**Reticulon (A0A0D9R3G2) in Chlorocebus sabaeus**

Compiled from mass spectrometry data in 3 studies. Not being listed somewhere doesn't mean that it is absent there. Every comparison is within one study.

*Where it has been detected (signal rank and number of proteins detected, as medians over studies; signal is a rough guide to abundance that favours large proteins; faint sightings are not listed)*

  Vero E6 cells: #1700 of 6100 (1 study)
  Vero E6 cells (Chlorocebus sabaeus with Severe acute respiratory syndrome coronavirus 2): #1800 of 5300 (2 studies, 1500 to 2200)
  COS-7 cells: #2800 of 7900 (1 study)